Danio rerio Non-selective voltage-gated ion channel VDAC3 (vdac3) [B0R197]

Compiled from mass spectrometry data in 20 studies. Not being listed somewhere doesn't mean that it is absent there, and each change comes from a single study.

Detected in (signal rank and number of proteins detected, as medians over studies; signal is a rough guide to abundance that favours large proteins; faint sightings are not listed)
- atrium — rank 75 of 5300 (1 study)
- ventricle — rank 110 of 5000 (1 study)
- heart atrium — rank 57 of 830 (1 study)
- larva — rank 100 of 1300 (1 study)
- heart ventricle — rank 60 of 440 (1 study)
- PAC2 cells — rank 230 of 6400 (1 study)
- sperm — rank 220 of 4700 (1 study)
- larval trunk — rank 270 of 5700 (1 study)
- heart — rank 130 of 1200 (1 study)
- telencephalon — rank 100 of 700 (1 study)
- testis — rank 140 of 1100 (1 study)
- medulla oblongata — rank 100 of 580 (1 study)
- tectum and habenula — rank 160 of 720 (1 study)
- endothelial cells — rank 290 of 2000 (1 study)
- embryo — rank 380 of 2700 (4 studies, 290 to 930)
- eye — rank 310 of 1700 (2 studies, 290 to 320)
- liver — rank 410 of 3000 (2 studies, 370 to 460)

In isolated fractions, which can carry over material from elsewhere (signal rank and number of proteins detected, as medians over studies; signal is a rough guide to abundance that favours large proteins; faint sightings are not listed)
- heart ventricle, decellularized extracellular matrix — rank 31 of 360 (1 study)
- brain, myelin — rank 37 of 480 (1 study)
- heart ventricle, half-decellularized extracellular matrix — rank 43 of 370 (1 study)
- skeletal muscle, mitochondria — rank 83 of 1100 (1 study)

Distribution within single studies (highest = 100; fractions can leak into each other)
- fractions of heart ventricle: decellularized extracellular matrix 100, half-decellularized extracellular matrix 62, whole 37

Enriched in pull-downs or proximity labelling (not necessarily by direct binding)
- ventricles of adult zebrafish hearts; fully decellularized vs native whole ventricles: 2.7-fold (n=3)
- ventricles of adult zebrafish hearts; half-decellularized vs native whole ventricles: 1.7-fold (n=3)